## V5HWH3 – Putative glutathione s-transferase, Ixodes ricinus

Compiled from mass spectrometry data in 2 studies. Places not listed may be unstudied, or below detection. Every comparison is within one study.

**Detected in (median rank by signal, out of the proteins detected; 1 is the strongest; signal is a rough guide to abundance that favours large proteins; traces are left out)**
- midgut | rank 480 of 800 (1 study)

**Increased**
- midgut of adult female Ixodes ricinus ticks | 5 days of feeding vs unfed | 6.4× (n=3)
- midgut of adult female Ixodes ricinus ticks | 4 days after detachment vs unfed | 6.7× (n=3)
- midgut of adult female Ixodes ricinus ticks | 11 days after detachment vs unfed | 15× (n=3)